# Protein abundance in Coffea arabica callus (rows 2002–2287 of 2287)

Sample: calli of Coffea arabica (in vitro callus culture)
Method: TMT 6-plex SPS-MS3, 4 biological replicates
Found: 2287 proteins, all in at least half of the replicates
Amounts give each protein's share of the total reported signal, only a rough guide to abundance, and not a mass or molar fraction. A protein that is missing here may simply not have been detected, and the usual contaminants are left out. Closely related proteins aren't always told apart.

| gene or accession | name | matched species | share (ppm) |
| --- | --- | --- | --- |
| CDP13870 | Cytochrome P450 714A1 |  | 57 |
| CDP10586 | 33 kDa ribonucleoprotein, chloroplastic |  | 57 |
| CDO99587 |  |  | 57 |
| CDP04188 |  |  | 57 |
| CDP15236 | Intermediate cleaving peptidase 55, mitochondrial |  | 57 |
| CDP11872 |  |  | 56 |
| CDP15310 | Carotene epsilon-monooxygenase, chloroplastic |  | 56 |
| CDP19070 | Protein unc-13 homolog |  | 56 |
| CDP05378 | ATP-dependent 6-phosphofructokinase 3 |  | 56 |
| CDO97209 | DNA-directed RNA polymerases II, IV and V subunit 3 |  | 56 |
| CDP03213 | IAA-amino acid hydrolase ILR1-like 1 |  | 56 |
| CDP19641 | 18.2 kDa class I heat shock protein |  | 56 |
| CDP00214 |  |  | 56 |
| CDP06521 | Acetyl-coenzyme A carboxylase carboxyl transferase subunit alpha, chloroplastic |  | 56 |
| CDO98630 | Protein REDOX 2 |  | 56 |
| rps7-A | Small ribosomal subunit protein uS7cz/uS7cy | Coffea arabica | 56 |
| CDP10379 | NADH--cytochrome b5 reductase 1 |  | 56 |
| CDP01900 | Naringenin,2-oxoglutarate 3-dioxygenase |  | 56 |
| CDP05125 | Anthocyanidin 5,3-O-glucosyltransferase |  | 56 |
| CDP02722 | ATP-dependent Clp protease proteolytic subunit 3, chloroplastic |  | 55 |
| CDP21374 |  |  | 55 |
| CDP13468 |  |  | 55 |
| CDP04351 | Aquaporin PIP2-1 |  | 55 |
| CDP20928 |  |  | 55 |
| CDO97030 |  |  | 55 |
| CDP13691 | ER membrane protein complex subunit 8/9 homolog |  | 55 |
| CDP14340 | Histone-lysine N-methyltransferase, H3 lysine-9 specific SUVH1 |  | 54 |
| CDP10861 | Eukaryotic translation initiation factor 3 subunit B |  | 54 |
| CDP13169 | Protein EARLY-RESPONSIVE TO DEHYDRATION 7, chloroplastic |  | 54 |
| CDP03552 | Protease Do-like 2, chloroplastic |  | 54 |
| CDP05164 | BAHD acyltransferase DCR |  | 54 |
| psbF | Cytochrome b559 subunit beta | Marchantia polymorpha | 54 |
| CDP06647 | Probable histone H2A.1 |  | 54 |
| CDP12495 | DExH-box ATP-dependent RNA helicase DExH10 |  | 53 |
| CDO96913 | GDSL esterase/lipase At1g29670 |  | 53 |
| CDO98407 | L-Ala-D/L-amino acid epimerase |  | 53 |
| CDP00182 | Serine/arginine-rich splicing factor RSZ21 |  | 53 |
| P80503 | Dihydrolipoyl dehydrogenase | Solanum tuberosum | 53 |
| CDP01496 |  |  | 53 |
| CDP17960 | Branched-chain-amino-acid aminotransferase-like protein 2 |  | 53 |
| CDP00020 |  |  | 53 |
| CDP09135 | Tubulin beta-8 chain |  | 53 |
| CDP11179 | Glycine-rich RNA-binding protein 2, mitochondrial |  | 52 |
| CDO98662 | Probable plastid-lipid-associated protein 8, chloroplastic |  | 52 |
| RPS10 | Small ribosomal subunit protein uS10c | Mesembryanthemum crystallinum | 52 |
| CDP17872 | Probable cytosolic oligopeptidase A |  | 52 |
| CDP11954 | Eukaryotic translation initiation factor 3 subunit I |  | 52 |
| CDP18178 | Phosphoribosylglycinamide formyltransferase, chloroplastic |  | 52 |
| CDO96920 | E3 ubiquitin-protein ligase UPL3 |  | 51 |
| CDP14353 |  |  | 51 |
| ndhJ | NAD(P)H-quinone oxidoreductase subunit J, chloroplastic | Coffea arabica | 51 |
| CDP17801 |  |  | 51 |
| CDP02347 | Auxin transport protein BIG |  | 51 |
| CDP10189 | Class V chitinase |  | 51 |
| CDP15749 | Long chain acyl-CoA synthetase 8 |  | 51 |
| CDP05778 | Tryptophan synthase beta chain 2, chloroplastic |  | 51 |
| CDP07461 |  |  | 51 |
| CDP14060 | Probable signal peptidase complex subunit 2 |  | 51 |
| CDP05292 |  |  | 51 |
| CDP17842 | Phytochrome-associated serine/threonine-protein phosphatase |  | 51 |
| SHM4 | Serine hydroxymethyltransferase 4 | Arabidopsis thaliana | 50 |
| CDP08938 | V-type proton ATPase subunit a1 |  | 50 |
| CDP11274 |  |  | 50 |
| CDP20451 | Cytochrome P450 71A4 |  | 50 |
| CDO99818 | Probable small nuclear ribonucleoprotein F |  | 50 |
| CDP16244 | Thaumatin-like protein |  | 50 |
| CDP09748 | Probable glutathione peroxidase 8 |  | 50 |
| CDO97106 |  |  | 50 |
| CDP18666 |  |  | 50 |
| CDO98954 | Pyruvate, phosphate dikinase, chloroplastic |  | 50 |
| CDO98550 |  |  | 49 |
| CDP09574 | DNA gyrase subunit B, chloroplastic/mitochondrial |  | 49 |
| CDP04908 | Protein BOLA4, chloroplastic/mitochondrial |  | 49 |
| CDO97020 | Bifunctional phosphatase IMPL2, chloroplastic |  | 49 |
| CDO97773 | 15-cis-phytoene desaturase, chloroplastic/chromoplastic |  | 49 |
| CDP21749 |  |  | 49 |
| CDP11468 | Transport inhibitor response 1-like protein |  | 49 |
| CDP05766 |  |  | 49 |
| CDP20151 | Cytosolic sulfotransferase 15 |  | 49 |
| CDP02968 | 60S acidic ribosomal protein P1 |  | 49 |
| CDP02299 | BAG family molecular chaperone regulator 8, chloroplastic |  | 49 |
| CDP06588 |  |  | 48 |
| CDP12275 | Photosynthetic NDH subunit of subcomplex B 4, chloroplastic |  | 48 |
| CDO97910 |  |  | 48 |
| CDP20356 | Probable aldo-keto reductase 4 |  | 48 |
| CDP06806 | UDP-glucuronic acid decarboxylase 4 |  | 48 |
| CDP04980 | Nascent polypeptide-associated complex subunit alpha-like protein 2 |  | 48 |
| TPIP1 | Triosephosphate isomerase, cytosolic | Petunia hybrida | 48 |
| CDO99721 | Homeobox-leucine zipper protein ROC7 |  | 47 |
| CDP02324 |  |  | 47 |
| CDO99998 | Serine/threonine protein phosphatase 2A regulatory subunit B''beta |  | 47 |
| CDP01307 | Polyadenylate-binding protein 2 |  | 47 |
| CDP14586 |  |  | 47 |
| CDP14142 | Nuclear pore complex protein NUP93A |  | 47 |
| rpl22 | Large ribosomal subunit protein uL22c | Coffea arabica | 47 |
| CDP12556 | Protein BOLA2 |  | 47 |
| CDP14484 | Damage-control phosphatase At2g17340 |  | 46 |
| CDP09219 | 6-phosphofructo-2-kinase/fructose-2,6-bisphosphatase |  | 46 |
| CDP01414 | L-ascorbate oxidase |  | 46 |
| CDP00215 | IAA-amino acid hydrolase ILR1-like 2 |  | 46 |
| CDP13257 |  |  | 46 |
| CDP13940 | Ribosome biogenesis protein NOP53 |  | 46 |
| CDP19694 |  |  | 45 |
| CDP07451 | V-type proton ATPase subunit a3 |  | 45 |
| CDP00396 |  |  | 45 |
| CDP08730 |  |  | 45 |
| CDP11000 | DEAD-box ATP-dependent RNA helicase 21 |  | 45 |
| CDP11389 |  |  | 45 |
| CDP06424 |  |  | 45 |
| CDP11239 |  |  | 45 |
| CDO99951 |  |  | 44 |
| CDO97936 | Ubiquitin carboxyl-terminal hydrolase 6 |  | 44 |
| RPS15A | Small ribosomal subunit protein uS8 | Daucus carota | 44 |
| CDP19302 |  |  | 44 |
| CDP16699 |  |  | 44 |
| CDP06784 |  |  | 43 |
| CDP06825 |  |  | 43 |
| CDP10278 |  |  | 43 |
| CDO97946 | eIF-2-alpha kinase GCN2 |  | 43 |
| CDP20001 | UDP-glycosyltransferase 75D1 |  | 43 |
| CDP12845 | Nucleolin 1 |  | 43 |
| CDP02169 | Protein transport protein SEC13 homolog B |  | 43 |
| CDP02315 | Glycine-rich RNA-binding protein 3, mitochondrial |  | 43 |
| CSA | Probable phospholipid hydroperoxide glutathione peroxidase | Citrus sinensis | 43 |
| rbcL | Ribulose bisphosphate carboxylase large chain | Piper cenocladum | 43 |
| CDP01240 | Cytochrome P450 81Q32 |  | 43 |
| CDP06067 | Ribokinase |  | 43 |
| CDP19824 |  |  | 42 |
| CDP10519 | Adenylate kinase 5, chloroplastic |  | 42 |
| CDP20502 | 60S ribosomal protein L32-1 |  | 42 |
| CDO98023 | 30S ribosomal protein S17, chloroplastic |  | 42 |
| CDP06380 | Serine/threonine-protein kinase STN8, chloroplastic |  | 42 |
| CDO96947 |  |  | 42 |
| CDP05406 | Probable manganese-transporting ATPase PDR2 |  | 42 |
| CDP05786 | Electron transfer flavoprotein subunit alpha, mitochondrial |  | 42 |
| CDP12067 | Heat shock protein 83 |  | 42 |
| CDP01774 |  |  | 42 |
| psaA | Photosystem I P700 chlorophyll a apoprotein A1 | Liriodendron tulipifera | 41 |
| CDP19725 | Dihydrolipoyllysine-residue acetyltransferase component 5 of pyruvate dehydrogenase complex, chloroplastic |  | 41 |
| CDP16945 | Dirigent protein 2 |  | 41 |
| CDP01521 |  |  | 41 |
| CDO98234 | Protein LOW PSII ACCUMULATION 3, chloroplastic |  | 41 |
| CDO98167 | Chaperone protein dnaJ A7A, chloroplastic |  | 41 |
| CDP15782 | RNA-binding KH domain-containing protein PEPPER |  | 41 |
| CDO98174 | Protein AUXIN RESPONSE 4 |  | 41 |
| CDP06507 |  |  | 41 |
| CDP14587 |  |  | 40 |
| CDP05950 |  |  | 40 |
| CDP16674 | Protoporphyrinogen oxidase, mitochondrial |  | 40 |
| CDP09579 | Enoyl-CoA delta isomerase 3 |  | 40 |
| CDP07334 | Glutathione S-transferase PARB |  | 40 |
| CDP01760 | Eukaryotic translation initiation factor 6-1 |  | 40 |
| CDP09405 | Heterogeneous nuclear ribonucleoprotein Q |  | 40 |
| CDP19293 |  |  | 40 |
| CDP05879 | Beta-glucosidase 18 |  | 39 |
| CDP21875 |  |  | 39 |
| CDP06641 | Actin-depolymerizing factor 1 |  | 39 |
| CDO98072 | Nuclear pore complex protein NUP50A |  | 39 |
| TUFB1 | Elongation factor Tu, chloroplastic | Glycine max | 38 |
| CDP21610 |  |  | 38 |
| CDP06924 |  |  | 38 |
| CDP13355 |  |  | 37 |
| CDO97538 |  |  | 37 |
| CDP11707 | Phosphomevalonate kinase, peroxisomal |  | 37 |
| CDP01641 | 15.7 kDa heat shock protein, peroxisomal |  | 37 |
| CDP07181 |  |  | 37 |
| CDP10191 |  |  | 37 |
| CDP09510 |  |  | 36 |
| CDP03092 | 12-oxophytodienoate reductase 3 |  | 36 |
| CDO98829 | Multiple organellar RNA editing factor 5, chloroplastic/mitochondrial |  | 36 |
| CDP19750 |  |  | 36 |
| CDP06512 |  |  | 35 |
| CDP16326 | 4-alpha-glucanotransferase DPE1, chloroplastic/amyloplastic |  | 35 |
| CDP17956 | Subtilisin-like protease SBT3 |  | 35 |
| CDO96746 | Hexose carrier protein HEX6 |  | 35 |
| CDP16793 |  |  | 35 |
| CDP07263 | Protein PLASTID MOVEMENT IMPAIRED 1 |  | 35 |
| CDP07531 | Protein ESSENTIAL FOR POTEXVIRUS ACCUMULATION 1 |  | 35 |
| CDP14563 |  |  | 35 |
| CDO98244 | Heat shock 70 kDa protein 4 |  | 35 |
| CDO97643 | Pentatricopeptide repeat-containing protein At1g10270 |  | 34 |
| CDO96854 | Protein HIGH CHLOROPHYLL FLUORESCENCE PHENOTYPE 173, chloroplastic |  | 34 |
| P12782 | Phosphoglycerate kinase, chloroplastic | Triticum aestivum | 34 |
| CDP14514 | Protein HIGH CHLOROPHYLL FLUORESCENCE PHENOTYPE 244, chloroplastic |  | 34 |
| CDP14328 | Photosynthetic NDH subunit of subcomplex B 2, chloroplastic |  | 34 |
| CDP19907 | Anthocyanidin reductase ((2S)-flavan-3-ol-forming) |  | 34 |
| CDP01317 | Subtilisin-like protease SBT3 |  | 33 |
| rbcL | Ribulose bisphosphate carboxylase large chain | Watsonia angusta | 33 |
| EGY3 | Probable zinc metalloprotease EGY3, chloroplastic | Oryza sativa | 33 |
| PPA-AT | Bifunctional aspartate aminotransferase and glutamate/aspartate-prephenate aminotransferase | Petunia hybrida | 33 |
| CDP06599 | ATP-dependent zinc metalloprotease FTSH 8, mitochondrial |  | 32 |
| CDP05727 |  |  | 32 |
| CDP19504 | Aspartyl protease family protein At5g10770 |  | 32 |
| P81664 | Phosphoribulokinase | Pinus pinaster | 32 |
| CDP07209 | Arabinosyltransferase XEG113 |  | 32 |
| CDP07184 |  |  | 32 |
| CDP11543 |  |  | 32 |
| CDO98534 |  |  | 32 |
| CDP17768 | Glutathione S-transferase zeta class |  | 32 |
| CDO97165 | NADPH-dependent alkenal/one oxidoreductase, chloroplastic |  | 32 |
| CDP05080 | Spermine synthase |  | 31 |
| CDP17361 | Uncharacterized protein At5g01610 |  | 31 |
| rbcL | Ribulose bisphosphate carboxylase large chain | Carica papaya | 31 |
| CDO97682 |  |  | 31 |
| CDP10197 |  |  | 30 |
| CDP13649 | Probable calcium-binding protein CML21 |  | 30 |
| CDP07719 | 30S ribosomal protein 2, chloroplastic |  | 30 |
| CDP00433 | Probable inactive purple acid phosphatase 1 |  | 30 |
| CDP20620 | Probable linoleate 9S-lipoxygenase 5 |  | 30 |
| CDP08271 | ATP-dependent zinc metalloprotease FTSH 4, mitochondrial |  | 30 |
| DXMT | 3,7-dimethylxanthine N-methyltransferase | Coffea arabica | 29 |
| CDP08007 |  |  | 29 |
| CDP00852 |  |  | 29 |
| CDO97733 | Pyrophosphate-energized membrane proton pump 2 |  | 29 |
| CDP13285 | Small heat shock protein, chloroplastic |  | 29 |
| FTSZ1 | Cell division protein FtsZ homolog 1, chloroplastic | Arabidopsis thaliana | 29 |
| CDP02446 | Molybdenum cofactor sulfurase |  | 28 |
| CDP17279 | L-type lectin-domain containing receptor kinase IV.2 |  | 28 |
| CDO98455 | Protein ASPARTIC PROTEASE IN GUARD CELL 1 |  | 28 |
| CDP03488 | Flowering time control protein FPA |  | 27 |
| PAE1 | Proteasome subunit alpha type-5 | Glycine max | 27 |
| CDP19319 | Polyadenylate-binding protein-interacting protein 8 |  | 27 |
| CDP00367 |  |  | 27 |
| CDP18853 | Protein TIC 55, chloroplastic |  | 26 |
| CDO97809 | 17.4 kDa class III heat shock protein |  | 26 |
| CDP08704 | Hydroquinone glucosyltransferase |  | 25 |
| CDO97918 |  |  | 25 |
| CDP10790 |  |  | 25 |
| CDP07879 | Cytochrome P450 71D7 |  | 25 |
| CDP07552 | Chaperonin-like RbcX protein 2, chloroplastic |  | 25 |
| CDP08579 |  |  | 25 |
| Q42806 | Pyruvate kinase, cytosolic isozyme | Glycine max | 24 |
| CDP00559 |  |  | 24 |
| CDP11726 |  |  | 24 |
| CDP10285 | Probable aldo-keto reductase 2 |  | 24 |
| CDP15047 |  |  | 24 |
| CDO98511 | Inorganic pyrophosphatase TTM1 |  | 24 |
| GRF11 | 14-3-3-like protein GF14 omicron | Arabidopsis thaliana | 24 |
| FBA2 | Fructose-bisphosphate aldolase 2, chloroplastic | Arabidopsis thaliana | 24 |
| CDO99750 |  |  | 24 |
| CDP18054 | Probable polyol transporter 6 |  | 24 |
| P31082 | Stromal 70 kDa heat shock-related protein, chloroplastic | Cucurbita maxima | 23 |
| CDO98297 |  |  | 23 |
| CDO97277 |  |  | 23 |
| CDP06545 | 17.5 kDa class I heat shock protein |  | 23 |
| CDP18532 |  |  | 23 |
| CDP16749 |  |  | 23 |
| CAFP | Cell division cycle protein 48 homolog | Capsicum annuum | 23 |
| CDP15269 | Pectinesterase 3 |  | 22 |
| CDP05870 | Peptidyl-prolyl cis-trans isomerase CYP37, chloroplastic |  | 22 |
| CDP19849 | Nucleolin 2 |  | 22 |
| CDP04353 | Caffeoylshikimate esterase |  | 21 |
| CDP13722 |  |  | 21 |
| CDP04148 | Sister chromatid cohesion 1 protein 4 |  | 21 |
| CDP06912 | Ferredoxin-3, chloroplastic |  | 20 |
| CDO98229 |  |  | 20 |
| rbcL | Ribulose bisphosphate carboxylase large chain | Casuarina equisetifolia | 20 |
| CDO98606 | Sucrose synthase 6 |  | 20 |
| CDP05951 |  |  | 20 |
| CDP11986 | Probable protein phosphatase 2C 11 |  | 20 |
| CDP02833 |  |  | 20 |
| CDP15242 | Protein SUPPRESSOR OF QUENCHING 1, chloroplastic |  | 20 |
| CDP15399 | Purple acid phosphatase 22 |  | 19 |
| CDP04997 | Small heat shock protein, chloroplastic |  | 19 |
| CDP04412 |  |  | 19 |
| CDP13964 |  |  | 19 |
| CDP03936 | 40S ribosomal protein S8-1 |  | 18 |
| CDP15620 |  |  | 18 |
| CDP13575 |  |  | 18 |
| rbcL | Ribulose bisphosphate carboxylase large chain | Lolium perenne | 17 |
| REC2 | Protein REDUCED CHLOROPLAST COVERAGE 2 | Arabidopsis thaliana | 17 |
| CDP12659 |  |  | 16 |
| CDP11417 | Cellulose synthase A catalytic subunit 6 |  | 15 |
| CDP07515 |  |  | 13 |
| CDP11459 | Glutathione transferase GST 23 |  | 13 |
| CDP03395 | Heme-binding-like protein At3g10130, chloroplastic |  | 13 |
| P25795 | Aldehyde dehydrogenase family 7 member A1 | Pisum sativum | 12 |
| psbB | Photosystem II CP47 reaction center protein | Chlorokybus atmophyticus | 12 |
| GLN2 | Glutamine synthetase, chloroplastic | Brassica napus | 11 |
| psbB | Photosystem II CP47 reaction center protein | Angiopteris evecta | 11 |
| GAPC2 | Glyceraldehyde-3-phosphate dehydrogenase 2, cytosolic | Zea mays | 10 |
| CDP19418 | Mitogen-activated protein kinase kinase kinase 5 |  | 9.6 |
| CDP16585 | Leucine aminopeptidase 2, chloroplastic |  | 9.6 |
| CDP19639 | 18.5 kDa class I heat shock protein |  | 7.8 |
| SAMS2 | S-adenosylmethionine synthase 2 | Beta vulgaris | 7.4 |
| rbcL | Ribulose bisphosphate carboxylase large chain | Monarda didyma | 7.2 |